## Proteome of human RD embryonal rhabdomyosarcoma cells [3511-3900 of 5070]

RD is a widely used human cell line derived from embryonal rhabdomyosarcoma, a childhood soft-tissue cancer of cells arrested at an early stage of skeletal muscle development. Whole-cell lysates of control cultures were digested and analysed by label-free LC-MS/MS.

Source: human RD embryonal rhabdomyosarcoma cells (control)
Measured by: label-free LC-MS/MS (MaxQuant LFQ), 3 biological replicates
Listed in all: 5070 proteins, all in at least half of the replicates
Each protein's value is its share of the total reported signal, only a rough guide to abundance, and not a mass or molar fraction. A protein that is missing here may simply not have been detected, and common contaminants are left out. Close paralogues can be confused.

Rank,Gene,Share (ppm)
3511,RCOR3,12
3512,AK6,12
3513,MAGED1,12
3514,DNAH3,12
3515,LRSAM1,12
3516,HEATR3,12
3517,STAT2,12
3518,XPC,12
3519,MORF4L2,12
3520,ACSF3,12
3521,STAMBP,12
3522,INTS2,12
3523,GTPBP3,12
3524,ITM2B,12
3525,PSD3,12
3526,PGP,12
3527,PRKG1,12
3528,UBR5,12
3529,LRBA,12
3530,MSRA,12
3531,GATC,12
3532,OSBPL6,12
3533,CMBL,11
3534,COQ8A,11
3535,KCMF1,11
3536,PHAX,11
3537,ZCCHC3,11
3538,KIRREL1,11
3539,EMC6,11
3540,INO80,11
3541,BRK1,11
3542,RNF167,11
3543,PARL,11
3544,GINS3,11
3545,RIMBP3B/RIMBP3C/RIMBP3,11
3546,SDHAF2,11
3547,C8orf33,11
3548,PPIC,11
3549,HEBP1,11
3550,SEMA4C,11
3551,GALK1,11
3552,CMTR1,11
3553,XXYLT1,11
3554,ATP11C,11
3555,CDC42BPB,11
3556,CLNS1A,11
3557,HTATSF1,11
3558,TMEM50A,11
3559,VAMP7,11
3560,COQ5,11
3561,GNG5,11
3562,APAF1,11
3563,RNF26,11
3564,TAGLN,11
3565,DUSP3,11
3566,GSK3A,11
3567,NAGLU,11
3568,IGF1R,11
3569,SERPINI1,11
3570,GPR108,11
3571,POLD3,11
3572,FKBP15,11
3573,ANXA4,11
3574,FKBP11,11
3575,BPHL,11
3576,APOBEC3C,11
3577,RAB39A,11
3578,MTIF2,11
3579,GORASP1,11
3580,PPP4R2,11
3581,DCUN1D5,11
3582,KIF13B,11
3583,ARL6IP6,11
3584,MED20,11
3585,PHLDB2,11
3586,FDX2,11
3587,RACGAP1,11
3588,GALNS,11
3589,REEP4,11
3590,NTPCR,11
3591,YIF1A,11
3592,STAM,11
3593,LZIC,11
3594,PPP4R1,11
3595,ZNF598,11
3596,SGCB,11
3597,GOLGA7,11
3598,GPD1L,11
3599,MTO1,11
3600,VPS26B,11
3601,SLC5A6,11
3602,TMED3,11
3603,HDGFL3,11
3604,ERLEC1,11
3605,NACC1,11
3606,NARS2,11
3607,SELENOI,11
3608,RB1,11
3609,CBX8,11
3610,ATP6AP2,11
3611,SMARCAD1,11
3612,UCK2,11
3613,WDR6,11
3614,CNOT10,11
3615,FASTKD3,11
3616,CHCHD4,11
3617,RPUSD4,11
3618,CASP3,11
3619,TMEM14C,11
3620,MAP1S,11
3621,TMEM87A,11
3622,TMEM131,11
3623,OSBPL1A,11
3624,RBM7,11
3625,WASF2,11
3626,WDR70,11
3627,EPHB4,11
3628,AKAP17A,11
3629,GPALPP1,11
3630,USP11,11
3631,XPNPEP3,11
3632,RPP25L,11
3633,RPAP1,11
3634,RAB11FIP1,11
3635,GDE1,10
3636,GABPA,10
3637,EPB41L3,10
3638,EXD2,10
3639,NUDCD2,10
3640,ZC3H4,10
3641,THNSL1,10
3642,TTC9C,10
3643,H3-3A,10
3644,EXOC1,10
3645,CENPF,10
3646,GAMT,10
3647,EPB41,10
3648,KIF20A,10
3649,TXN2,10
3650,FHL3,10
3651,HIP1,10
3652,SMAD4,10
3653,FAM20B,10
3654,CHCHD1,10
3655,MED24,10
3656,CC2D1A,10
3657,SEC11C,10
3658,FKBP5,10
3659,LDLR,10
3660,VPS4A,10
3661,AKT1,10
3662,CUL5,10
3663,MPZL1,10
3664,SCYL2,10
3665,TFPI,10
3666,TFCP2,10
3667,VPS52,10
3668,LTV1,10
3669,TAF9,10
3670,SCLY,10
3671,UTP23,10
3672,DNAJC2,10
3673,TIMM29,10
3674,INIP,10
3675,PARS2,10
3676,VPS33A,10
3677,STRIP1,10
3678,ENDOG,10
3679,TMEM161A,10
3680,SH3PXD2B,10
3681,CST3,10
3682,NDC80,10
3683,ABI2,10
3684,POLA1,10
3685,TUSC3,10
3686,HIGD1A/HIGD1C,10
3687,PALMD,10
3688,INPPL1,10
3689,COMMD9,10
3690,SIRT3,10
3691,NOTCH3,10
3692,IFI35,9.9
3693,PPP1R2B/PPP1R2,9.9
3694,PPP1R8,9.9
3695,CHAF1A,9.9
3696,TAF10,9.9
3697,SLC12A4,9.9
3698,COQ8B,9.9
3699,SHOC2,9.9
3700,DMAP1,9.9
3701,MSMO1,9.8
3702,CSK,9.8
3703,NCAPD3,9.8
3704,NUF2,9.8
3705,STK11IP,9.8
3706,MFN1,9.8
3707,UBE4A,9.8
3708,GGT7,9.8
3709,GSDME,9.8
3710,AURKA,9.8
3711,RETREG3,9.7
3712,CDCA8,9.7
3713,MRM1,9.7
3714,WARS2,9.7
3715,LOXL4,9.7
3716,HMGN3,9.7
3717,MIOS,9.7
3718,MRPS33,9.7
3719,LPCAT3,9.7
3720,FILIP1L,9.7
3721,MYOD1,9.7
3722,PRKCA,9.7
3723,PMVK,9.6
3724,OAS2,9.6
3725,SMYD5,9.6
3726,GOLPH3,9.6
3727,HACD2,9.6
3728,YIF1B,9.6
3729,TWSG1,9.6
3730,REEP1,9.6
3731,RHOT1,9.6
3732,RNF14,9.6
3733,EMC4,9.6
3734,IPO8,9.5
3735,STARD3NL,9.5
3736,PRR14L,9.5
3737,FZD2,9.5
3738,YIPF6,9.5
3739,RRAS2,9.5
3740,UNG,9.4
3741,SLC25A15,9.4
3742,SLC30A1,9.4
3743,KRAS,9.4
3744,ZEB2,9.4
3745,DIS3,9.4
3746,OLFML2B,9.4
3747,TAP1,9.4
3748,MARVELD1,9.4
3749,HDAC6,9.4
3750,GYG1,9.4
3751,ITPRIP,9.3
3752,FSD1,9.3
3753,PARP4,9.3
3754,GDAP1,9.3
3755,TPRKB,9.3
3756,PDLIM1,9.3
3757,SLC38A2,9.3
3758,SGCE,9.3
3759,THBS1,9.3
3760,NDUFB1,9.3
3761,ERCC3,9.3
3762,GTPBP6,9.3
3763,F13A1,9.3
3764,SAMD1,9.2
3765,SLC33A1,9.2
3766,CDCA2,9.2
3767,RILPL1,9.2
3768,ERCC2,9.2
3769,SP100,9.2
3770,RTF2,9.2
3771,ELAVL2/ELAVL4,9.2
3772,MOSPD2,9.1
3773,EXOC2,9.1
3774,ZMYM2,9.1
3775,NECAP1,9.1
3776,NUMB,9.1
3777,RABEP1,9.1
3778,HLA-B,9.1
3779,ANO6,9.1
3780,MRPS24,9.1
3781,ITPR3,9.1
3782,ARIH2,9.1
3783,ATG3,9.1
3784,BLM,9.1
3785,FAR2,9.1
3786,LYRM4,9.1
3787,MZT2A/MZT2B,9.1
3788,ARHGAP17,9.1
3789,MANBAL,9.1
3790,ZCCHC9,9
3791,TCF7L2,9
3792,NT5DC1,9
3793,TNPO2,9
3794,COX7C,9
3795,DTD1,9
3796,NUP42,9
3797,CHD1L,9
3798,CCDC137,8.9
3799,EIF4G3,8.9
3800,TERF2IP,8.9
3801,WAPL,8.9
3802,TBCC,8.9
3803,MYLK,8.9
3804,PRNP,8.9
3805,SPRY4,8.9
3806,COMMD2,8.9
3807,PIGG,8.9
3808,HGH1,8.9
3809,LARP4B,8.9
3810,RAB8B,8.9
3811,RAPH1,8.9
3812,ACADS,8.9
3813,DDA1,8.9
3814,HLTF,8.9
3815,UQCC2,8.8
3816,PHF10,8.8
3817,RSRC2,8.8
3818,MTR,8.8
3819,TFG,8.8
3820,MCM3AP,8.8
3821,OSBPL9,8.8
3822,LMBRD1,8.8
3823,DNLZ,8.8
3824,YTHDF1,8.8
3825,MED27,8.8
3826,CHMP5,8.8
3827,TRIM24,8.8
3828,TRIO,8.8
3829,SAP30,8.8
3830,LMCD1,8.7
3831,ACYP1,8.7
3832,ZBTB39,8.7
3833,MORC2,8.7
3834,EIPR1,8.7
3835,GALNT4,8.7
3836,MED22,8.7
3837,LIG1,8.6
3838,TMEM147,8.6
3839,CPPED1,8.6
3840,TMX4,8.6
3841,GBE1,8.6
3842,NIT2,8.6
3843,NT5C3A,8.6
3844,CHRNA1,8.6
3845,PPP2R5E,8.6
3846,RAB2B,8.6
3847,ZNF740,8.6
3848,USP47,8.6
3849,PYM1,8.6
3850,CD9,8.6
3851,SLC44A2,8.5
3852,EPS15,8.5
3853,SLC25A32,8.5
3854,DNAJB6,8.5
3855,GCC2,8.5
3856,DUS3L,8.5
3857,ITSN2,8.4
3858,PPP1R14B,8.4
3859,UBE2H,8.4
3860,OS9,8.4
3861,VMA12,8.4
3862,CLMN,8.4
3863,ABCB6,8.4
3864,PITX3,8.4
3865,SRA1,8.4
3866,TRIM4,8.4
3867,SCRN3,8.4
3868,TOM1,8.4
3869,PTTG1IP,8.4
3870,RNF170,8.3
3871,TRIP11,8.3
3872,RABL6,8.3
3873,CSNK1D,8.3
3874,OGFOD1,8.3
3875,SP3,8.3
3876,CT45A3/CT45A1/CT45A2,8.3
3877,OLFML3,8.3
3878,ROCK1,8.3
3879,UBE3C,8.3
3880,C19orf25,8.2
3881,CIT,8.2
3882,RBM15B,8.2
3883,MAN1C1,8.2
3884,COMMD8,8.2
3885,ZNF280C,8.2
3886,TSR2,8.2
3887,PMM2,8.1
3888,LSG1,8.1
3889,CBX2,8.1
3890,GNAQ,8.1
3891,REPS1,8.1
3892,CHCHD10,8.1
3893,PAK1IP1,8.1
3894,ZNF768,8.1
3895,MEPCE,8.1
3896,RINT1,8.1
3897,CNOT3,8.1
3898,TRIM16,8.1
3899,DGAT1,8.1
3900,PHRF1,8.1